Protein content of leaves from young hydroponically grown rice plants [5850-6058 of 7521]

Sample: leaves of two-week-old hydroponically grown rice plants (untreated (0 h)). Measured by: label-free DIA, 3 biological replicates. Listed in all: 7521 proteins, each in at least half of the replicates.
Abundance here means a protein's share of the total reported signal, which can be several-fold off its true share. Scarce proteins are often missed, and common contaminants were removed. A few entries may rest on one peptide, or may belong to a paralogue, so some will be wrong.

- Os11g0145700 – Os11g0145700 protein [A0A0P0XYP4] | 11 ppm, seen in 2 of 3
- Os07g0189700 – Os07g0189700 protein [Q69L34] | 11 ppm
- SSII-1 – Soluble starch synthase 2-1, chloroplastic/amyloplastic [Q7XE48] | 11 ppm
- Os04g0672800 – Os04g0672800 protein [A0A0P0WG76] | 11 ppm
- Os04g0595200 – Os04g0595200 protein [A0A0P0WE70] | 11 ppm
- Os04g0519925 – Os04g0519925 protein [A0A0P0WCM5] | 11 ppm
- Os06g0274200 – Ribonucloprotein [B9FSQ2] | 11 ppm
- Os06g0175500 – Os06g0175500 protein [A0A0N7KLM2] | 11 ppm
- OsJ_20384 – TRF2/HOY1 PH-like domain-containing protein [A3B936] | 11 ppm
- Os01g0737800 – Protein farnesyltransferase subunit beta [A0A0P0V7Y8] | 11 ppm
- Os01g0844800 – Os01g0844800 protein [A0A0P0VA70] | 11 ppm
- Os01g0101600 – Nuclear protein-like [Q0JRH1] | 11 ppm
- Os03g0213300 – Os03g0213300 protein [A3AFF5] | 11 ppm
- OsJ_16041 – OSJNBa0041A02.8 protein [Q7X6N4] | 11 ppm
- OJ1200_C08.121 – non-reducing end alpha-L-arabinofuranosidase [B9FUY9] | 11 ppm
- Os07g0615800 – DNA-directed RNA polymerase subunit [Q0D4N8] | 11 ppm
- OsJ_16734 – Uncharacterized protein [A3AYX5] | 11 ppm
- Os05g0439400 – U-box domain-containing protein [B9FJ71] | 11 ppm
- Os01g0629600 – Carboxypeptidase [A0A0P0V5I5] | 11 ppm
- OsJ_09161 – Uncharacterized protein [A3ADF8] | 11 ppm
- Os02g0813300 – F-box family protein-like [Q0DWJ0] | 11 ppm
- Os03g0836300 – Harpin inducing protein [A3APH3] | 11 ppm
- Os01g0616600 – Membrane-associated salt-inducible protein-like [A0A0P0V592] | 11 ppm
- Os02g0651900 – Os02g0651900 protein [Q6H3Y0] | 11 ppm
- CLPB3 – Chaperone protein ClpB3, mitochondrial [Q0E3C8] | 11 ppm
- AGPL2 – Glucose-1-phosphate adenylyltransferase large subunit 2, cytosolic [Q7G065] | 11 ppm, seen in 2 of 3
- Os04g0485100 – Serine/threonine protein phosphatase 2A regulatory subunit [Q7FAG9] | 11 ppm
- CKX2 – Cytokinin dehydrogenase 2 [Q4ADV8] | 11 ppm, seen in 2 of 3
- OsJ_21038 – Uncharacterized protein [A3BAW2] | 11 ppm
- Os04g0656800 – Peroxidase [A0A0P0WFX3] | 11 ppm
- OsJ_15486 – Peptidase M28 domain-containing protein [B9FG69] | 11 ppm
- Os10g0370000 – Probable protein phosphatase 2C 71 [Q339D2] | 11 ppm
- Os07g0604000 – Probable 6-phosphogluconolactonase 2 [Q6Z4H0] | 11 ppm
- Os02g0814800 – Glutathione S-transferase C-terminal domain-containing protein-like [A0A0P0VRC9] | 11 ppm
- OsJ_05614 – 5'-deoxynucleotidase [B9F3D8] | 11 ppm
- CENH3 – Histone H3-like centromeric protein CENH3 [Q6T367] | 11 ppm
- P0624H09.23-1 – Signal recognition particle 9 kDa protein [Q652F6] | 11 ppm
- Os02g0720300 – Os02g0720300 protein [A0A0N7KG01] | 11 ppm
- Os09g0464000 – Carbonic anhydrase [B9G415] | 11 ppm
- Os01g0815800 – 60S ribosomal protein L24 [B9ETV8] | 11 ppm
- Os01g0595100 – Os01g0595100 protein [B7FAK7] | 11 ppm
- Os11g0704000 – Os11g0704000 protein [A3CDZ8] | 11 ppm
- Os10g0508500 – Os10g0508500 protein [A0A0P0XWK9] | 11 ppm
- P0623A10.17-1 – Translation machinery associated TMA7 [Q653G8] | 11 ppm
- Os05g0518600 – Os05g0518600 protein [B9FL59] | 11 ppm
- Os02g0465900 – Gamma-glutamylcyclotransferase [A0A0N7KF94] | 11 ppm
- Os02g0234200 – NHL repeat-containing protein [B9F4G2] | 11 ppm
- OsJ_21831 – Receptor-like protein kinase [Q69X95] | 11 ppm
- Os01g0695300 – Farnesyl-pyrophosphate synthetase fps2 [A0A0P0V6Z7] | 11 ppm
- OsJ_32524 – Haloacid dehalogenase-like hydrolase domain-containing protein Sgpp [B9G741] | 11 ppm
- Os03g0836400 – Harpin inducing protein [A3APH4] | 11 ppm
- Os10g0190800 – Os10g0190800 protein [A0A0P0XT12] | 11 ppm
- IRL6 – Plant intracellular Ras-group-related LRR protein 6 [Q6K7R2] | 11 ppm
- Os02g0656300 – Os02g0656300 protein [A0A0P0VMI7] | 11 ppm
- Os06g0110100 – protein-tyrosine-phosphatase [A0A0P0WRT7] | 11 ppm
- OsJ_21252 – Glycosyltransferase [A3BBG9] | 11 ppm
- Os10g0516400 – Os10g0516400 protein [A3C6H2] | 11 ppm
- OsJ_07386 – Uncharacterized protein [B9F0W3] | 11 ppm
- ARP6 – Actin-related protein 6 [Q5NBI2] | 11 ppm
- Os02g0694800 – Os02g0694800 protein [A3AAC2] | 11 ppm
- Os02g0290400 – Nucleolar essential protein [Q0E1Y4] | 11 ppm
- Os09g0532700 – Deoxyribodipyrimidine photolyase family protein-like [A0A0N7KR60] | 11 ppm
- P0458H05.113 – Os07g0540200 protein [A0A0P0X792] | 11 ppm
- P0404G11.125-1 – ATP/GTP nucleotide-binding protein [A0A0P0X5N6] | 11 ppm
- Os01g0614900 – Os01g0614900 protein [A0A0P0V595] | 11 ppm
- Os01g0510800 – Os01g0510800 protein [A0A0N7KD18] | 11 ppm
- Os10g0101000 – non-specific serine/threonine protein kinase [A0A0P0XRR0] | 11 ppm
- Os01g0328500 – Os01g0328500 protein [A0A0P0V1Z6] | 11 ppm
- Os01g0889900 – Receptor-like serine/threonine-protein kinase [A0A0P0VBF3] | 11 ppm
- OSJNBa0035H01.8 – Glycerol-3-phosphate acyltransferase, chloroplastic [A0A0P0XXN2] | 11 ppm
- Os08g0178100 – Os08g0178100 protein [A0A0P0XCK3] | 11 ppm
- OsJ_11737 – Importin N-terminal domain-containing protein [B9F9Q2] | 11 ppm
- Os01g0220200 – Os01g0220200 protein [A0A0P0UZR1] | 11 ppm
- OsJ_36879 – G-patch domain-containing protein [A3CJG3] | 11 ppm
- VDAC4 – Mitochondrial outer membrane protein porin 4 [Q0JJV1] | 11 ppm
- OSJNBa0091G06.19 – Aminotransferase-like [Q654P6] | 11 ppm
- P0681H07.40 – Large ribosomal subunit protein uL5m [Q67TM6] | 11 ppm
- OJ1165_F02.119 – Betaine aldehyde dehydrogenase-like [A0A0P0XAL1] | 11 ppm
- Os02g0307800 – Os02g0307800 protein [Q0E1T1] | 11 ppm
- Os02g0666800 – Os02g0666800 protein [B9F1J3] | 11 ppm
- Os11g0644100 – Os11g0644100 protein [A0A0P0Y4V7] | 11 ppm
- Os03g0418800 – Os03g0418800 protein [Q0DR47] | 11 ppm
- DAPB2 – Probable 4-hydroxy-tetrahydrodipicolinate reductase 2, chloroplastic [Q10P67] | 11 ppm
- Os07g0675100 – Pectinesterase [Q69J83] | 11 ppm
- OsJ_11135 – Carboxypeptidase [A0A8J8XTK6] | 11 ppm
- OSJNBb0081B07.5 – Os03g0824200 protein [B9F719] | 11 ppm
- Os03g0151900 – Os03g0151900 protein [B9FB34] | 11 ppm
- TTA – Protein TITANIA [Q10PC5] | 10 ppm
- LAC19 – Laccase-19 [Q2R0L2] | 10 ppm
- PIR7B – Esterase PIR7B [Q0JG99] | 10 ppm
- Os05g0211100 – Cytochrome P450 [A0A0P0WJ81] | 10 ppm
- Os07g0170300 – YTH domain-containing family protein [A0A0P0X379] | 10 ppm
- Os05g0130200 – Os05g0130200 protein [A0A0P0WHL3] | 10 ppm
- CPK8 – Calcium-dependent protein kinase 8 [Q75GE8] | 10 ppm
- OsJ_10496 – 40S ribosomal protein S7 [A0A8J8YQ41] | 10 ppm
- Os02g0558300 – Molybdopterin synthase sulfur carrier subunit [Q6YVX4] | 10 ppm
- Os01g0915800 – peptidylprolyl isomerase [A0A0P0VC02] | 10 ppm
- Os09g0482660 – Os09g0482660 protein [B9G479] | 10 ppm
- Os05g0468600 – Os05g0468600 protein [A0A0P0WNJ6] | 10 ppm
- Os01g0877300 – Mitotic checkpoint protein [A0A0P0VB78] | 10 ppm
- RAA1 – Flowering-promoting factor 1-like protein 1 [Q9LGE3] | 10 ppm
- Os02g0227200 – Early nodulin [B9F4E1] | 10 ppm
- Os12g0155300 – Os12g0155300 protein [B9GBY4] | 10 ppm
- Os11g0267300 – Os11g0267300 protein [A0A0N7KSR4] | 10 ppm
- RPA1A – Replication protein A 70 kDa DNA-binding subunit A [Q6YZ49] | 10 ppm, seen in 2 of 3
- Os02g0126800 – Golgi SNAP receptor complex member 1 [Q0E4B9] | 10 ppm
- Os07g0472400 – non-specific serine/threonine protein kinase [A0A0N7KNF0] | 10 ppm
- Os03g0115000 – Os03g0115000 protein [A0A9K3Y7E9] | 10 ppm
- Os06g0151200 – Os06g0151200 protein [A0A0P0WT19] | 10 ppm
- Os04g0612900 – Vacuolar ATPase assembly integral membrane protein VMA21 homolog [A0A8J8YNR5] | 10 ppm
- Os04g0629000 – Os04g0629000 protein [A0A0N7KJR4] | 10 ppm
- Os09g0261400 – Os09g0261400 protein [B9G220] | 10 ppm
- OsJ_24204 – GRIP domain-containing protein [B9FX60] | 10 ppm
- Os01g0361500 – Esterase/lipase/thioesterase-like protein [A0A0P0V2J7] | 10 ppm
- Os01g0747700 – Os01g0747700 protein [A0A0N7KDR2] | 10 ppm
- LOC_Os12g37320 – Lipoxygenase 2.1, chloroplast, putative [Q2QNM9] | 10 ppm
- OsJ_16767 – Histone deacetylase interacting domain-containing protein [B9FLY5] | 10 ppm
- Os03g0786900 – Os03g0786900 protein [B9F6D0] | 10 ppm
- OsJ_02440 – ZFYVE26-like TPR repeats domain-containing protein [B9EXU9] | 10 ppm
- OsJ_27718 – Uncharacterized protein [A3BU90] | 10 ppm
- Os11g0538900 – Citrate synthase [A0A8J8Y6I9] | 10 ppm
- OsJ_22789 – Peroxidase [A0A8J8Y4Q7] | 10 ppm
- Os05g0122600 – Os05g0122600 protein [A0A0P0WHB1] | 10 ppm
- Os03g0194100 – Os03g0194100 protein [A3AF23] | 10 ppm
- Os08g0566900 – Os08g0566900 protein [B9FYL4] | 10 ppm
- Os01g0176200 – Glycosyltransferase [A0A0P0UZ95] | 10 ppm
- OsJ_01749 – Serine aminopeptidase S33 domain-containing protein [B9EWQ4] | 10 ppm
- Os04g0640500 – OSJNBb0079B02.1 protein [B9FCS6] | 10 ppm
- Os07g0440100 – Glycin-rich protein [A0A0P0X5R8] | 10 ppm
- Os08g0139000 – Os08g0139000 protein [B7EIA1] | 10 ppm
- EIN2 – Protein ETHYLENE-INSENSITIVE 2 [Q0D8I9] | 10 ppm
- Os10g0464100 – Os10g0464100 protein [A0A0P0XV15] | 10 ppm
- Os04g0606800 – OSJNBa0035M09.15 protein [A3AX75] | 10 ppm
- OsJ_12030 – Uncharacterized protein [B9FA73] | 10 ppm
- Os02g0240100 – Peroxidase [A0A5S6R6M7] | 10 ppm
- Os06g0714000 – Os06g0714000 protein [B9FQW0] | 10 ppm
- Os02g0767900 – Glutaredoxin-like protein [A0A0P0VQ04] | 10 ppm
- OsJ_02285 – Uncharacterized protein [A2ZUJ9] | 10 ppm
- ESV1 – Protein EARLY STARVATION 1, chloroplastic [Q8H8C6] | 10 ppm
- POLD2 – DNA polymerase delta small subunit [Q9LRE5] | 10 ppm
- OsJ_32830 – Transmembrane protein 230 [A0A8J8XK08] | 10 ppm
- CESA8 – Probable cellulose synthase A catalytic subunit 8 [UDP-forming] [Q84ZN6] | 10 ppm
- OsJ_06648 – Protein FAR1-RELATED SEQUENCE [B9EZV3] | 10 ppm
- Os03g0804300 – S-acyltransferase [A0A0P0W4Q6] | 10 ppm
- Os02g0829800 – Membrane-associated salt-inducible protein-like [A3ACZ4] | 10 ppm
- OSJNBb0026F09.10 – Secreted protein [Q6K2T8] | 10 ppm, seen in 2 of 3
- Os05g0486100 – Os05g0486100 protein [B9FKU5] | 10 ppm
- Os01g0716200 – Os01g0716200 protein [B9EZ54] | 10 ppm
- OsJ_20331 – Nodulin-like domain-containing protein [B9FRU1] | 10 ppm
- P0669G10.5-1 – non-specific serine/threonine protein kinase [A3A5J8] | 10 ppm
- Os03g0130100 – 4-coumarate--CoA ligase [A3ADS0] | 10 ppm, seen in 2 of 3
- Os03g0322600 – Os03g0322600 protein [A0A8J8XHH5] | 10 ppm
- Q2QPU3 – cDNA clone:J013126H19, full insert sequence | 10 ppm
- Os01g0582400 – Os01g0582400 protein [A2ZUR6] | 10 ppm
- Os01g0725600 – BNR repeat domain protein-like [A0A979HJL4] | 10 ppm
- OsJ_20977 – DNA topoisomerase [A3BAP2] | 10 ppm
- OsJ_28520 – Uncharacterized protein [A3BWG0] | 10 ppm
- B1131G08.43-1 – Transcriptional regulator family protein-like [A0A979HJS0] | 10 ppm
- CYP75B3 – Flavonoid 3'-monooxygenase CYP75B3 [Q7G602] | 10 ppm
- Os02g0175900 – Os02g0175900 protein [B9F3C4] | 10 ppm
- OSJNBb0060I05.12 – PLAC8 family protein [A3C6U3] | 10 ppm, seen in 2 of 3
- OsJ_29781 – Uncharacterized protein [A3C004] | 10 ppm
- Os05g0120100 – Os05g0120100 protein [B9FGJ1] | 10 ppm, seen in 2 of 3
- Os01g0232800 – Glycosyltransferase family 92 protein [B9EUJ0] | 10 ppm
- Os06g0149100 – Os06g0149100 protein [B7EDG5] | 10 ppm
- OsJ_35447 – Proteasome assembly chaperone 4 [A3CFK0] | 10 ppm
- Os09g0566100 – Os09g0566100 protein [A0A0P0XQZ9] | 10 ppm
- CYP76M8 – Oryzalexin D synthase [Q6YTF1] | 10 ppm
- Os04g0504000 – adenine phosphoribosyltransferase [Q0JBX9] | 10 ppm
- PUB24 – U-box domain-containing protein 24 [Q10FT0] | 10 ppm
- OSJNBa0091P11.31 – Os03g0168200 protein [A3AEI5] | 10 ppm
- OSJNBa0016N04.3 – OSJNBa0016N04.3 protein [Q7XRE3] | 10 ppm
- Os01g0934100 – Os01g0934100 protein [Q0JGA6] | 9.9 ppm
- OsJ_36250 – Uncharacterized protein [B9GDD4] | 9.9 ppm
- OsJ_27321 – Uncharacterized protein [B9G0X0] | 9.9 ppm
- Os05g0212200 – Os05g0212200 protein [A0A0P0WJI2] | 9.9 ppm
- Os05g0304600 – Lipoxygenase [A0A0P0WKH4] | 9.9 ppm
- LOC_Os03g50810 – Protein kinase domain containing protein, expressed [Q10DW6] | 9.9 ppm
- OsJ_13773 – Pullulanase [B9FDM0] | 9.9 ppm
- Os01g0338200 – Os01g0338200 protein [B9EW85] | 9.9 ppm
- Os01g0735900 – Glycosyltransferase [A0A0P0V7Y7] | 9.9 ppm
- H2B1/H2B.11 – Histone H2B.1 [A3AGM4] | 9.9 ppm
- Os09g0465800 – Os09g0465800 protein [B9G419] | 9.9 ppm
- ASMT2 – Acetylserotonin O-methyltransferase 2 [Q8VWJ6] | 9.9 ppm
- P0592E11.17-1 – STH1 protein [Q656N0] | 9.9 ppm
- OSJNBa0027J18.20 – Endoplasmic reticulum oxidoreductin [A0A0P0W2N0] | 9.9 ppm
- P0681F05.114 – Os07g0530300 protein [Q0D5W3] | 9.8 ppm
- B7EKX6 – Flavin-containing monooxygenase | 9.8 ppm
- Os06g0664400 – Hydroxyproline-rich glycoprotein-like [C7J499] | 9.8 ppm
- HAK18 – Potassium transporter 18 [Q653B6] | 9.8 ppm
- Os04g0481200 – Os04g0481200 protein [A0A0P0WBG8] | 9.8 ppm
- OsJ_16811 – Uncharacterized protein [B9FM11] | 9.8 ppm
- Os01g0689900 – Os01g0689900 protein [A0A0P0V6X0] | 9.8 ppm
- Os10g0518300 – Os10g0518300 protein [Q0IWC7] | 9.8 ppm
- OSJNBb0027B08.16 – Os03g0830500 protein [A0A0N7KIC0] | 9.8 ppm
- Os08g0117100 – Os08g0117100 protein [A0A0N7KP66] | 9.8 ppm
- Os10g0492200 – Os10g0492200 protein [B9G6E4] | 9.8 ppm
- PHT1 – Putrescine hydroxycinnamoyltransferase 1 [Q5SMM8] | 9.7 ppm
- OsJ_15097 – Peroxidase [A3AUM5] | 9.7 ppm
- Os09g0347700 – Os09g0347700 protein [Q6ES11] | 9.7 ppm
- OsJ_33427 – Protein kinase domain-containing protein [B9GA23] | 9.7 ppm
- Os01g0841600 – Os01g0841600 protein [A0A0N7KE16] | 9.7 ppm
- OSJNBa0091B22.9 – Os03g0430000 protein [B9F958] | 9.7 ppm
- Os02g0176700 – Calcium-transporting ATPase [A0A0P0VFR4] | 9.7 ppm
- ndhF – NAD(P)H-quinone oxidoreductase subunit 5, chloroplastic [P0C328] | 9.7 ppm
- Os04g0671800 – Zinc finger CCCH domain-containing protein 32 [Q0J952] | 9.7 ppm
- OsJ_32946 – Ubiquitin-like domain-containing protein [A0A8J8YSW6] | 9.7 ppm
- Os01g0512200 – Os01g0512200 protein [A0A0P0V375] | 9.7 ppm
- OsJ_30600 – Uncharacterized protein [B9G7C5] | 9.7 ppm